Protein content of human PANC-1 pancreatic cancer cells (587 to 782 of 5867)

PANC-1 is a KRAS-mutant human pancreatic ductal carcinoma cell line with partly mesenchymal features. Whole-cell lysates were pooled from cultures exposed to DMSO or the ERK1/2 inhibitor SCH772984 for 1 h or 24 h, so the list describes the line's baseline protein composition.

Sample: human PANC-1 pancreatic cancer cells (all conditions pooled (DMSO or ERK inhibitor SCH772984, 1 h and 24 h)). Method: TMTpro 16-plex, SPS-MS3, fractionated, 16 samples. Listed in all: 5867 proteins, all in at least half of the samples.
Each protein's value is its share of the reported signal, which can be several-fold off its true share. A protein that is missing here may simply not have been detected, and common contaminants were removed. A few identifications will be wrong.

- SLC25A3 – Solute carrier family 25 member 3 [Q00325] | 0.029%
- EIF3E – Eukaryotic translation initiation factor 3 subunit E [P60228] | 0.029%
- ATP5PD – ATP synthase peripheral stalk subunit d, mitochondrial [O75947] | 0.029%
- SH3KBP1 – SH3 domain-containing kinase-binding protein 1 [Q96B97] | 0.029%
- ATL3 – Atlastin-3 [Q6DD88] | 0.029%
- TMOD3 – Tropomodulin-3 [Q9NYL9] | 0.029%
- EIF2A – Eukaryotic translation initiation factor 2A [Q9BY44] | 0.029%
- XPNPEP1 – Xaa-Pro aminopeptidase 1 [Q9NQW7] | 0.029%
- NAT10 – RNA cytidine acetyltransferase [Q9H0A0] | 0.029%
- BTF3 – Transcription factor BTF3 [P20290] | 0.029%
- NCBP3 – Nuclear cap-binding protein subunit 3 [Q53F19] | 0.029%
- CNBP – CCHC-type zinc finger nucleic acid binding protein [P62633] | 0.029%
- GNE – Bifunctional UDP-N-acetylglucosamine 2-epimerase/N-acetylmannosamine kinase [Q9Y223] | 0.029%
- HEXA – Beta-hexosaminidase subunit alpha [P06865] | 0.029%
- SEPTIN11 – Septin-11 [Q9NVA2] | 0.029%
- CSDE1 – Cold shock domain-containing protein E1 [O75534] | 0.029%
- ZC3H15 – Zinc finger CCCH domain-containing protein 15 [Q8WU90] | 0.029%
- SLC25A13 – Electrogenic aspartate/glutamate antiporter SLC25A13, mitochondrial [Q9UJS0] | 0.029%
- ARL3 – ADP-ribosylation factor-like protein 3 [P36405] | 0.029%
- SRSF1 – Serine/arginine-rich splicing factor 1 [Q07955] | 0.028%
- SAFB – Scaffold attachment factor B1 [Q15424] | 0.028%
- BZW2 – eIF5-mimic protein 1 [Q9Y6E2] | 0.028%
- NME1 – Nucleoside diphosphate kinase A [P15531] | 0.028%
- EIF3I – Eukaryotic translation initiation factor 3 subunit I [Q13347] | 0.028%
- ELAC2 – Zinc phosphodiesterase ELAC protein 2 [Q9BQ52] | 0.028%
- UMPS – Uridine 5'-monophosphate synthase [P11172] | 0.028%
- USO1 – General vesicular transport factor p115 [O60763] | 0.028%
- MCM2 – DNA replication licensing factor MCM2 [P49736] | 0.028%
- NAMPT – Nicotinamide phosphoribosyltransferase [P43490] | 0.028%
- SNRPD2 – Small nuclear ribonucleoprotein Sm D2 [P62316] | 0.028%
- NSDHL – Sterol-4-alpha-carboxylate 3-dehydrogenase, decarboxylating [Q15738] | 0.028%
- SEC63 – Translocation protein SEC63 homolog [Q9UGP8] | 0.028%
- DDOST – Dolichyl-diphosphooligosaccharide--protein glycosyltransferase 48 kDa subunit [P39656] | 0.028%
- PDCD5 – Programmed cell death protein 5 [O14737] | 0.028%
- AP2A2 – AP-2 complex subunit alpha-2 [O94973] | 0.028%
- CEP170 – Centrosomal protein of 170 kDa [Q5SW79] | 0.028%
- VAPA – Vesicle-associated membrane protein-associated protein A [Q9P0L0] | 0.028%
- PDAP1 – 28 kDa heat- and acid-stable phosphoprotein [Q13442] | 0.028%
- RPL15 – Large ribosomal subunit protein eL15 [P61313] | 0.028%
- COX4I1 – Cytochrome c oxidase subunit 4 isoform 1, mitochondrial [P13073] | 0.028%
- DIAPH1 – Protein diaphanous homolog 1 [O60610] | 0.028%
- RPL19 – Large ribosomal subunit protein eL19 [P84098] | 0.028%
- TNS3 – Tensin-3 [Q68CZ2] | 0.028%
- SLC3A2 – Amino acid transporter heavy chain SLC3A2 [P08195] | 0.028%
- ACSL4 – Long-chain-fatty-acid--CoA ligase 4 [O60488] | 0.028%
- HMGA2 – High mobility group protein HMGI-C [P52926] | 0.027%
- PRPF40A – Pre-mRNA-processing factor 40 homolog A [O75400] | 0.027%
- SPAG9 – C-Jun-amino-terminal kinase-interacting protein 4 [O60271] | 0.027%
- SDHA – Succinate dehydrogenase [ubiquinone] flavoprotein subunit, mitochondrial [P31040] | 0.027%
- PSMC1 – 26S proteasome regulatory subunit 4 [P62191] | 0.027%
- KIF4A – Chromosome-associated kinesin KIF4A [O95239] | 0.027%
- SRP54 – Signal recognition particle subunit SRP54 [P61011] | 0.027%
- TNKS1BP1 – 182 kDa tankyrase-1-binding protein [Q9C0C2] | 0.027%
- CDC42 – Cell division control protein 42 homolog [P60953] | 0.027%
- SWAP70 – Switch-associated protein 70 [Q9UH65] | 0.027%
- ADAR – Double-stranded RNA-specific adenosine deaminase [P55265] | 0.027%
- TFG – Protein TFG [Q92734] | 0.027%
- RCN2 – Reticulocalbin-2 [Q14257] | 0.027%
- ADSS2 – Adenylosuccinate synthetase isozyme 2 [P30520] | 0.027%
- COPZ1 – Coatomer subunit zeta-1 [P61923] | 0.027%
- SNRPB/SNRPN – Small nuclear ribonucleoprotein-associated proteins B and B' [P14678] | 0.027%
- CSNK2A1/CSNK2A3 – Casein kinase II subunit alpha [P68400] | 0.027%
- HSD17B4 – Peroxisomal multifunctional enzyme type 2 [P51659] | 0.027%
- LONP1 – Lon protease homolog, mitochondrial [P36776] | 0.027%
- SAE1 – SUMO-activating enzyme subunit 1 [Q9UBE0] | 0.027%
- DCTN1 – Dynactin subunit 1 [Q14203] | 0.027%
- FARSB – Phenylalanine--tRNA ligase beta subunit [Q9NSD9] | 0.027%
- RCN1 – Reticulocalbin-1 [Q15293] | 0.027%
- NAA15 – N-alpha-acetyltransferase 15, NatA auxiliary subunit [Q9BXJ9] | 0.027%
- IPO4 – Importin-4 [Q8TEX9] | 0.026%
- RPL9 – Large ribosomal subunit protein uL6 [P32969] | 0.026%
- CPT1A – Carnitine O-palmitoyltransferase 1, liver isoform [P50416] | 0.026%
- PRPF6 – Pre-mRNA-processing factor 6 [O94906] | 0.026%
- GSTO1 – Glutathione S-transferase omega-1 [P78417] | 0.026%
- RPL28 – Large ribosomal subunit protein eL28 [P46779] | 0.026%
- CCAR2 – Cell cycle and apoptosis regulator protein 2 [Q8N163] | 0.026%
- GOLGA4 – Golgin subfamily A member 4 [Q13439] | 0.026%
- DNAJA2 – DnaJ homolog subfamily A member 2 [O60884] | 0.026%
- ITPR3 – Inositol 1,4,5-trisphosphate-gated calcium channel ITPR3 [Q14573] | 0.026%
- ZFR – Zinc finger RNA-binding protein [Q96KR1] | 0.026%
- AP2M1 – AP-2 complex subunit mu [Q96CW1] | 0.026%
- PDS5A – Sister chromatid cohesion protein PDS5 homolog A [Q29RF7] | 0.026%
- TBCA – Tubulin-specific chaperone A [O75347] | 0.026%
- XRN2 – 5'-3' exoribonuclease 2 [Q9H0D6] | 0.026%
- CYFIP1 – Cytoplasmic FMR1-interacting protein 1 [Q7L576] | 0.026%
- RPS10 – Small ribosomal subunit protein eS10 [P46783] | 0.026%
- RPA1 – Replication protein A 70 kDa DNA-binding subunit [P27694] | 0.026%
- RTCB – RNA-splicing ligase RtcB homolog [Q9Y3I0] | 0.026%
- RANGAP1 – Ran GTPase-activating protein 1 [P46060] | 0.026%
- LARP1 – La-related protein 1 [Q6PKG0] | 0.026%
- AKR7A2 – Aflatoxin B1 aldehyde reductase member 2 [O43488] | 0.026%
- PSMB1 – Proteasome subunit beta type-1 [P20618] | 0.026%
- DDX46 – Probable ATP-dependent RNA helicase DDX46 [Q7L014] | 0.026%
- VBP1 – Prefoldin subunit 3 [P61758] | 0.026%
- UBA6 – Ubiquitin-like modifier-activating enzyme 6 [A0AVT1] | 0.026%
- MARCKS – Myristoylated alanine-rich C-kinase substrate [P29966] | 0.026%
- CS – Citrate synthase, mitochondrial [O75390] | 0.026%
- EIF3H – Eukaryotic translation initiation factor 3 subunit H [O15372] | 0.025%
- AP1G1 – AP-1 complex subunit gamma-1 [O43747] | 0.025%
- LRRC47 – Leucine-rich repeat-containing protein 47 [Q8N1G4] | 0.025%
- PLEKHG2 – Pleckstrin homology domain-containing family G member 2 [Q9H7P9] | 0.025%
- AGPS – Alkyldihydroxyacetonephosphate synthase, peroxisomal [O00116] | 0.025%
- BANF1 – Barrier-to-autointegration factor [O75531] | 0.025%
- RPS23 – Small ribosomal subunit protein uS12 [P62266] | 0.025%
- EHD4 – EH domain-containing protein 4 [Q9H223] | 0.025%
- RAB1A – Ras-related protein Rab-1A [P62820] | 0.025%
- SCRN1 – Secernin-1 [Q12765] | 0.025%
- EEA1 – Early endosome antigen 1 [Q15075] | 0.025%
- USP14 – Ubiquitin carboxyl-terminal hydrolase 14 [P54578] | 0.025%
- UBAP2L – Ubiquitin-associated protein 2-like [Q14157] | 0.025%
- SH3GLB1 – Endophilin-B1 [Q9Y371] | 0.025%
- ACOT7 – Cytosolic acyl coenzyme A thioester hydrolase [O00154] | 0.025%
- ZYX – Zyxin [Q15942] | 0.025%
- DNAJA1 – DnaJ homolog subfamily A member 1 [P31689] | 0.025%
- KLC1 – Kinesin light chain 1 [Q07866] | 0.025%
- SUGT1 – Protein SGT1 homolog [Q9Y2Z0] | 0.025%
- JPT2 – Jupiter microtubule associated homolog 2 [Q9H910] | 0.025%
- YTHDF2 – YTH domain-containing family protein 2 [Q9Y5A9] | 0.024%
- PSMD3 – 26S proteasome non-ATPase regulatory subunit 3 [O43242] | 0.024%
- HNRNPA3 – Heterogeneous nuclear ribonucleoprotein A3 [P51991] | 0.024%
- THOC2 – THO complex subunit 2 [Q8NI27] | 0.024%
- PPP1R14A – Protein phosphatase 1 regulatory subunit 14A [Q96A00] | 0.024%
- HNRNPUL1 – Heterogeneous nuclear ribonucleoprotein U-like protein 1 [Q9BUJ2] | 0.024%
- ABCF2 – ATP-binding cassette sub-family F member 2 [Q9UG63] | 0.024%
- RPL8 – Large ribosomal subunit protein uL2 [P62917] | 0.024%
- BAIAP2 – BAR/IMD domain-containing adapter protein 2 [Q9UQB8] | 0.024%
- DBI – Acyl-CoA-binding protein [P07108] | 0.024%
- CNOT1 – CCR4-NOT transcription complex subunit 1 [A5YKK6] | 0.024%
- PLOD2 – Procollagen-lysine,2-oxoglutarate 5-dioxygenase 2 [O00469] | 0.024%
- NT5DC1 – 5'-nucleotidase domain-containing protein 1 [Q5TFE4] | 0.024%
- SKP1 – S-phase kinase-associated protein 1 [P63208] | 0.024%
- EDF1 – Endothelial differentiation-related factor 1 [O60869] | 0.024%
- AP2A1 – AP-2 complex subunit alpha-1 [O95782] | 0.024%
- SAR1A – Small COPII coat GTPase SAR1A [Q9NR31] | 0.024%
- GYG1 – Glycogenin-1 [P46976] | 0.024%
- COTL1 – Coactosin-like protein [Q14019] | 0.024%
- RRM1 – Ribonucleoside-diphosphate reductase large subunit [P23921] | 0.024%
- TAF15 – TATA-binding protein-associated factor 2N [Q92804] | 0.024%
- RUFY1 – RUN and FYVE domain-containing protein 1 [Q96T51] | 0.024%
- SRP72 – Signal recognition particle subunit SRP72 [O76094] | 0.024%
- CDV3 – Protein CDV3 homolog [Q9UKY7] | 0.024%
- ASPH – Aspartyl/asparaginyl beta-hydroxylase [Q12797] | 0.024%
- SMAP – Small acidic protein [O00193] | 0.024%
- TRIP11 – Thyroid receptor-interacting protein 11 [Q15643] | 0.024%
- ROCK2 – Rho-associated protein kinase 2 [O75116] | 0.024%
- ARPC2 – Actin-related protein 2/3 complex subunit 2 [O15144] | 0.024%
- GNPDA1 – Glucosamine-6-phosphate deaminase 1 [P46926] | 0.024%
- YWHAH – 14-3-3 protein eta [Q04917] | 0.024%
- CBX5 – Chromobox protein homolog 5 [P45973] | 0.024%
- RAB14 – Ras-related protein Rab-14 [P61106] | 0.024%
- RPL27 – Large ribosomal subunit protein eL27 [P61353] | 0.024%
- RPL17 – Large ribosomal subunit protein uL22 [P18621] | 0.023%
- ITGAV – Integrin alpha-V [P06756] | 0.023%
- DDX19A – ATP-dependent RNA helicase DDX19A [Q9NUU7] | 0.023%
- ISYNA1 – Inositol-3-phosphate synthase 1 [Q9NPH2] | 0.023%
- NANS – N-acetylneuraminate-9-phosphate synthase [Q9NR45] | 0.023%
- RPL36A – Large ribosomal subunit protein eL42 [P83881] | 0.023%
- EGFR – Epidermal growth factor receptor [P00533] | 0.023%
- SART3 – Spliceosome associated factor 3, U4/U6 recycling protein [Q15020] | 0.023%
- HSPA4L – Heat shock 70 kDa protein 4L [O95757] | 0.023%
- PABPC4 – Polyadenylate-binding protein 4 [Q13310] | 0.023%
- NOP2 – 28S rRNA (cytosine(4447)-C(5))-methyltransferase [P46087] | 0.023%
- PSMD6 – 26S proteasome non-ATPase regulatory subunit 6 [Q15008] | 0.023%
- DYNC1LI1 – Cytoplasmic dynein 1 light intermediate chain 1 [Q9Y6G9] | 0.023%
- SLC16A3 – Monocarboxylate transporter 4 [O15427] | 0.023%
- EPHA2 – Ephrin type-A receptor 2 [P29317] | 0.023%
- WNK1 – Serine/threonine-protein kinase WNK1 [Q9H4A3] | 0.023%
- NCAPD2 – Condensin complex subunit 1 [Q15021] | 0.023%
- ZPR1 – Zinc finger protein ZPR1 [O75312] | 0.023%
- WASHC2A – WASH complex subunit 2A [Q641Q2] | 0.023%
- SERPINB6 – Serpin B6 [P35237] | 0.023%
- PRMT5 – Protein arginine N-methyltransferase 5 [O14744] | 0.023%
- TGFBR2 – TGF-beta receptor type-2 [P37173] | 0.023%
- OPA1 – Dynamin-like GTPase OPA1, mitochondrial [O60313] | 0.023%
- PDHB – Pyruvate dehydrogenase E1 component subunit beta, mitochondrial [P11177] | 0.023%
- GEMIN5 – Gem-associated protein 5 [Q8TEQ6] | 0.023%
- STRAP – Serine-threonine kinase receptor-associated protein [Q9Y3F4] | 0.023%
- RAP1B/RAP1BL – Ras-related protein Rap-1b [P61224] | 0.023%
- EIF2B1 – Translation initiation factor eIF2B subunit alpha [Q14232] | 0.023%
- FAF2 – FAS-associated factor 2 [Q96CS3] | 0.023%
- UFM1 – Ubiquitin-fold modifier 1 [P61960] | 0.023%
- PCK2 – Phosphoenolpyruvate carboxykinase [GTP], mitochondrial [Q16822] | 0.022%
- PNN – Pinin [Q9H307] | 0.022%
- HMOX2 – Heme oxygenase 2 [P30519] | 0.022%
- CHD4 – Chromodomain-helicase-DNA-binding protein 4 [Q14839] | 0.022%
- CAPRIN1 – Caprin-1 [Q14444] | 0.022%
- EIF3F – Eukaryotic translation initiation factor 3 subunit F [O00303] | 0.022%
- DDX6 – Probable ATP-dependent RNA helicase DDX6 [P26196] | 0.022%
- ITGA2 – Integrin alpha-2 [P17301] | 0.022%
- CAPZA2 – F-actin-capping protein subunit alpha-2 [P47755] | 0.022%
- RRS1 – Ribosome biogenesis regulatory protein homolog [Q15050] | 0.022%
- CAT – Catalase [P04040] | 0.022%
- PGM1 – Phosphoglucomutase-1 [P36871] | 0.022%
- CSRP1 – Cysteine and glycine-rich protein 1 [P21291] | 0.022%
- DNAAF5 – Dynein axonemal assembly factor 5 [Q86Y56] | 0.022%
- ACO1 – Cytoplasmic aconitate hydratase [P21399] | 0.022%